Heterogeneous nuclear ribonucleoprotein Q (Hnrnpr), Rattus norvegicus

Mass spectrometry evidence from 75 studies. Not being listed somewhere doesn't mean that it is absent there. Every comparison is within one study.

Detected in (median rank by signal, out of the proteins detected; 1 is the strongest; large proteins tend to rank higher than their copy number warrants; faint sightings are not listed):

R28 cells: no. 80 of 4200 (1 study)
oligodendrocyte precursor cells: no. 140 of 3400 (1 study)
cortical neurons: no. 200 of 4700 (1 study)
neurointermediate lobe of pituitary: no. 350 of 7400 (2 studies)
heart primordium: no. 360 of 7200 (1 study)
primitive heart tube: no. 390 of 7100 (1 study)
cerebellum molecular layer: no. 360 of 5100 (1 study)
ependymal cells: no. 200 of 1100 (1 study)
NR8383 cells: no. 540 of 6000 (1 study)
bone marrow mesenchymal stromal cells: no. 610 of 7300 (1 study)
lung: no. 640 of 7600 (2 studies, 520 to 750)
cerebellar white matter: no. 600 of 4900 (1 study)
thymus: no. 550 of 3800 (1 study)
kidney: no. 780 of 7300 (3 studies, 550 to 900)
medial amygdala: no. 630 of 4500 (1 study)
atrial cardiomyocytes: no. 640 of 4400 (1 study)
hippocampus: no. 680 of 4400 (9 studies, middle half 580 to 920)
INS-1 cells: no. 760 of 5000 (1 study)
right atrium: no. 870 of 5700 (1 study)
cardiomyocytes: no. 850 of 5500 (1 study)
skeletal muscle: no. 700 of 3400 (1 study)
INS-1E cells: no. 950 of 6300 (2 studies, 530 to 1400)
left atrium: no. 920 of 5600 (1 study)
glomerulus: no. 1000 of 6200 (1 study)
testis: no. 890 of 4400 (2 studies, 430 to 1400)
medial prefrontal cortex: no. 910 of 4500 (1 study)
frontal cortex: no. 1100 of 5800 (2 studies, 720 to 1500)
nucleus accumbens: no. 1100 of 5900 (2 studies, 520 to 1800)
ovary: no. 750 of 2400 (1 study)
left ventricle: no. 1100 of 5400 (1 study)
cardiomyocyte-neuron co-culture: no. 800 of 2500 (1 study)
neocortex: no. 930 of 3300 (1 study)
right ventricle: no. 1200 of 5300 (1 study)
submandibular gland: no. 1200 of 4700 (1 study)
astrocytes: no. 1000 of 3700 (1 study)
visual cortex: no. 780 of 1900 (1 study)
kidney tubules: no. 1400 of 5900 (1 study)
brain: no. 1100 of 3600 (4 studies, 860 to 1400)
heart: no. 1400 of 4500 (6 studies, 760 to 2500)
biotube graft: no. 840 of 1600 (1 study)
PC12 cells: no. 1500 of 3700 (2 studies, 940 to 2000)
cultured neuronal cells: no. 1900 of 6300 (1 study)
trigeminal ganglion: no. 1700 of 4800 (1 study)
colon: no. 1100 of 1800 (1 study)
liver: no. 1600 of 3700 (7 studies, 650 to 1700)
spinal dorsal horn: no. 1100 of 1700 (1 study)
prostate: no. 1800 of 3900 (1 study)
heart left ventricle: no. 1700 of 3300 (3 studies, 940 to 1900)
RCS cells: no. 1800 of 3400 (1 study)
cerebral cortex: no. 1900 of 3900 (1 study)
spermatids: no. 2200 of 4200 (1 study)
Sertoli cells: no. 2300 of 4400 (1 study)
spermatocytes: no. 2400 of 4300 (1 study)
spinal cord: no. 3300 of 6700 (2 studies, 2500 to 4100)

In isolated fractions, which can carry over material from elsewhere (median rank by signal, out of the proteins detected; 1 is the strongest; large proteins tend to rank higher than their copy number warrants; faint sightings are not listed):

forebrain, nucleus: no. 38 of 850 (1 study)
INS-1E cells, nucleus: no. 410 of 9300 (1 study)
INS-1E cells, membranes: no. 870 of 9300 (1 study)
cardiomyocytes, membranes and myofilaments: no. 360 of 1500 (1 study)
liver, microsomes: no. 700 of 5400 (1 study)
L6 myoblasts, membranes: no. 1600 of 6200 (1 study)

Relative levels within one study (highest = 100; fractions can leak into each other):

fractions of INS-1E cells: nucleus 100, membranes 27, whole 15, cytoplasm 3

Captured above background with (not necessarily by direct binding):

RNA-interactome-capture pull-downs from cultured neonatal rat cardiomyocytes; UV crosslinked vs non-crosslinked, phenylephrine-treated cells: 2.5× (n=2)

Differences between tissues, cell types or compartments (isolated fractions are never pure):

Rattus norvegicus; brain vs liver: 1.8× higher (n=3)
Rattus norvegicus INS-1E cells; cytoplasm vs total lysate: 6.2× lower (n=3)
Rattus norvegicus INS-1E cells; nucleus vs total lysate: 6.3× higher (n=3)
Rattus norvegicus; testis vs kidney: 1.6× higher (n=4)
Rattus norvegicus; testis vs liver: 2.2× higher (n=3)